Title: PE 16:1_20:3

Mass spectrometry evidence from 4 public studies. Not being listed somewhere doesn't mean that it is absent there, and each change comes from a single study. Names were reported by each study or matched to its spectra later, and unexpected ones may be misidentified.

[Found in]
- MDA-MB-231 cells (Homo sapiens)  2 studies
- 1771 cells (Canis lupus familiaris)  1 study
- Abram cells (Canis lupus familiaris)  1 study
- Angus cells (Canis lupus familiaris)  1 study
- Bliley cells (Canis lupus familiaris)  1 study
- C2 cells (Canis lupus familiaris)  1 study
- CML10C2 cells (Canis lupus familiaris)  1 study
- CML6M cells (Canis lupus familiaris)  1 study
- CMT12 cells (Canis lupus familiaris)  1 study
- CMT27 cells (Canis lupus familiaris)  1 study
- CTAC cells (Canis lupus familiaris)  1 study
- Cindy-HSA cells (Canis lupus familiaris)  1 study
- D17 cells (Canis lupus familiaris)  1 study
- DH82 cells (Canis lupus familiaris)  1 study
- Den-HSA cells (Canis lupus familiaris)  1 study
- Gracie cells (Canis lupus familiaris)  1 study
- HMPOS cells (Canis lupus familiaris)  1 study
- Jones cells (Canis lupus familiaris)  1 study
- Kinsey cells (Canis lupus familiaris)  1 study
- Moresco cells (Canis lupus familiaris)  1 study
- Nike cells (Canis lupus familiaris)  1 study
- OS24 cells (Canis lupus familiaris)  1 study
- OSA8 cells (Canis lupus familiaris)  1 study
- PARKS cells (Canis lupus familiaris)  1 study
- SB cells (Canis lupus familiaris)  1 study
- STSA-1 cells (Canis lupus familiaris)  1 study
- Tyler1 cells (Canis lupus familiaris)  1 study
- Tyler2 cells (Canis lupus familiaris)  1 study
- tongue (Homo sapiens)  1 study
- KPC cells (Mus musculus)  1 study

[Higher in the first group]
- Zeb1 stable knockdown vs shCtrl control [human MDA-MB-231 breast cancer cells]: 6.7x (n=9)